Proline-rich protein LAS17 (LAS17), Saccharomyces cerevisiae

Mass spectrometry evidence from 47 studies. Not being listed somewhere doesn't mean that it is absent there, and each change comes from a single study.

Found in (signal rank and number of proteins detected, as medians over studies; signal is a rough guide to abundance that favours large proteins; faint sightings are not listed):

  cultured cells: rank 1800 of 3800 (41 studies, middle half 1500 to 2200)
  colonies: rank 1600 of 2500 (1 study)

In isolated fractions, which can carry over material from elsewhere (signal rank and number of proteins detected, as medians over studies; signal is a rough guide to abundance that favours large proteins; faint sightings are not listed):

  cultured cells, crude membranes: rank 930 of 3500 (1 study)

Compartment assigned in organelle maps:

  actin-associated: yeast cells
  actin cytoskeleton: yeast cells

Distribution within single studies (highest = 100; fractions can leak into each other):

  fractions of cultured cells: ER membranes, Rtn1 immunoisolation 100, crude membranes 45, whole 28, carbonate-washed membranes 17

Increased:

  psr1 psr2 double deletion vs wild type [Saccharomyces cerevisiae P1 strain colonies grown 4 days on GMA medium]: 1.5-fold (n=3)
  tunicamycin (4 h) vs untreated [wild-type Saccharomyces cerevisiae cells grown in SCD medium]: 1.6-fold (n=4)
  nitrogen limitation (C/N 30) vs carbon limitation [Saccharomyces cerevisiae chemostat cultures at dilution rate 0.2 per hour]: 1.4-fold (n=2)
  nitrogen limitation (C/N 50) vs carbon limitation [Saccharomyces cerevisiae chemostat cultures at dilution rate 0.2 per hour]: 1.6-fold (n=2)
  nitrogen limitation (C/N 115) vs carbon limitation [Saccharomyces cerevisiae chemostat cultures at dilution rate 0.2 per hour]: 1.9-fold (n=2)
  FAS2 promoter and 5' UTR swap vs wild type [baker's yeast cells]: 2.4-fold (n=4)
  strain YSy764 vs wild-type BY4741, both in SC medium [Saccharomyces cerevisiae cells]: 1.5-fold (n=3)

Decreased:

  Hsf1 depletion with Msn2/Msn4 deletion vs control strain, at 42 °C for 30 min [Saccharomyces cerevisiae anchor-away strain cells]: 2-fold (n=3)

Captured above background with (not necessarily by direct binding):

  EWS::FLI1-expressing cells vs empty plasmid cells, anti-EWSR1 pull-down [anti-EWSR1 immunoprecipitates from Saccharomyces cerevisiae cells]: 14-fold (n=3)

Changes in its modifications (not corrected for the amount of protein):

  S337 phosphorylation (Q12446): starvation vs exponential growth [Saccharomyces cerevisiae BY4741 cells]: 1.9-fold higher (n=2)
  S586 phosphorylation (Q12446): nitrogen starvation vs exponential growth, wild type [Saccharomyces cerevisiae wild-type cells grown in synthetic dextrose complete medium]: 1.8-fold higher (n=6)
  S588 phosphorylation (Q12446): rapamycin for 1 h vs untreated, in npr1 deletion cells [Saccharomyces cerevisiae cells grown in synthetic dextrose complete medium]: 1.6-fold higher (n=3)
  S588 phosphorylation (Q12446): nitrogen starvation vs exponential growth, wild type [Saccharomyces cerevisiae wild-type cells grown in synthetic dextrose complete medium]: 1.7-fold higher (n=6)
  S588 phosphorylation (Q12446): starvation vs exponential growth [Saccharomyces cerevisiae BY4741 cells]: 5.3-fold lower (n=2)
  T380 phosphorylation (Q12446): 8 days of starvation vs exponential growth, both untreated [Saccharomyces cerevisiae cells grown in SD medium]: 14-fold higher (n=3)
  T380 phosphorylation (Q12446): starvation vs exponential growth [Saccharomyces cerevisiae BY4741 cells]: 6.7-fold higher (n=2)